== CL 80:10 ==

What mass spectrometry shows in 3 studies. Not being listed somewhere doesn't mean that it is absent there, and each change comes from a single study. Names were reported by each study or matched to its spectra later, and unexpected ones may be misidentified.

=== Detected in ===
liver (Mus musculus)	1 study
kidney (Mus musculus)	1 study

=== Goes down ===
left supraspinatus muscle of rats | 30 days after rotator cuff tear vs before tear | 4.1× (n=5)